## Plasmodium falciparum-infected human red blood cells treated with arterolane (OZ277) for 9 h versus vehicle: metabolite changes

Human red blood cells infected with ring-stage Plasmodium falciparum 3D7 were exposed to 1 µM OZ277 (arterolane) or DMSO vehicle for 9 h, and small molecules were extracted from whole cell pellets and measured by HILIC LC-MS in negative ion mode. Arterolane is a synthetic ozonide whose peroxide bond, like that of artemisinins, is activated inside the parasite, where it generates damaging radicals. During the blood stage the parasite feeds by digesting host haemoglobin into peptides and amino acids in its digestive vacuole.

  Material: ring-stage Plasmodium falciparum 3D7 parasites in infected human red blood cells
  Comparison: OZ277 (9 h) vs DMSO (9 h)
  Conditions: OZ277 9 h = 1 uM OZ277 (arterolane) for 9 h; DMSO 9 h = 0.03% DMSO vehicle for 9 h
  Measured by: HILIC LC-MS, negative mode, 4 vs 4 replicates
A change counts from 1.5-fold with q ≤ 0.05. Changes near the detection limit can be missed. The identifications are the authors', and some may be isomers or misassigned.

Of 228 compounds tested, none was higher and 1 lower in “OZ277 9 h” than in “DMSO 9 h”.

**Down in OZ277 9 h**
{"Molecule": "Aspartylproline", "Fold": "8x", "Replicates agreeing": "4/4"}

Aspartyl-proline falls. This dipeptide is a plausible product of haemoglobin breakdown, so its loss fits the idea that peroxide drugs impair haemoglobin digestion early on. It is a single feature identified from accurate mass, so the exact peptide isomer is uncertain.